Enoyl-CoA hydratase (Mtpalpha), Drosophila melanogaster [Q9V397]

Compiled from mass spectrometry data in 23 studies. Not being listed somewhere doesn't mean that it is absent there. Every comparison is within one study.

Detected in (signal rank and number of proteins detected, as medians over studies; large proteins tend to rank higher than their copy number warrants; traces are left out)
- head; rank 93 of 5300 (3 studies, 15 to 150)
- trachea; rank 37 of 700 (1 study)
- embryo; rank 60 of 1600 (1 study)
- S2R+ cells; rank 99 of 4200 (1 study)
- flight muscle; rank 82 of 2200 (1 study)
- S2 cells; rank 71 of 1400 (1 study)
- S2 cells (Drosophila melanogaster with Cricket paralysis virus); rank 78 of 1400 (1 study)
- testis; rank 190 of 5700 (1 study)
- midgut; rank 110 of 1400 (3 studies, 73 to 220)
- whole body; rank 220 of 4300 (2 studies, 200 to 230)
- larva; rank 270 of 5100 (2 studies, 250 to 300)
- prepupa; rank 330 of 6900 (1 study)

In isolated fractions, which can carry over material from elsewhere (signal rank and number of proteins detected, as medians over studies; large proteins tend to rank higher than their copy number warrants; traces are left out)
- S2 cells, lipid droplets; rank 140 of 4100 (1 study)
- L2-4 cells, membranes; rank 180 of 3900 (1 study)
- L2-4 cells, soluble nuclear extract; rank 200 of 3800 (1 study)
- brain, mitochondria; rank 160 of 2000 (1 study)
- L2-4 cells, chromatin; rank 210 of 3400 (1 study)
- L2-4 cells, final pellet; rank 270 of 3300 (1 study)
- Kc167 cells, nucleus; rank 450 of 3600 (1 study)
- L2-4 cells, cytoplasm; rank 580 of 3300 (1 study)
- embryo, nucleus; rank 930 of 3600 (1 study)

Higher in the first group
- POLγ exonuclease-deficient mtDNA mutator vs tamas wild-type control [fat body of third instar Drosophila melanogaster larvae]: 1.7-fold (n=4)
- P. entomophila infection (6 h) vs uninfected [dissected guts of adult male Drosophila melanogaster]: 1.9-fold (n=5)
- P. entomophila infection (16 h) vs uninfected [dissected guts of adult male Drosophila melanogaster]: 2-fold (n=5)
- P. entomophila infection (16 h) vs uninfected [dissected guts of adult female Drosophila melanogaster]: 1.9-fold (n=5)

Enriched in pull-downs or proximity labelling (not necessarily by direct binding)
- Golgi Mgat2-TurboID vs cytosolic V5-TurboID labeling [NeutrAvidin pull-downs of biotinylated proteins from fat body of Drosophila melanogaster larvae 6 h after wing imaginal disc ablation]: 2.6-fold (n=3)
- ER BirA*G3-ER vs cytosolic V5-TurboID labeling [NeutrAvidin pull-downs of biotinylated proteins from fat body of Drosophila melanogaster larvae 6 h after wing imaginal disc ablation]: 2.7-fold (n=3)
- Hrp48-GFP pull-down vs GFP alone [anti-GFP pull-downs from ovaries of transgenic Drosophila melanogaster flies]: 5.1-fold (n=3)

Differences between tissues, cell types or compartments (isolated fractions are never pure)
- jump muscle vs flight muscle [Drosophila melanogaster]: 1.8-fold lower (n=2)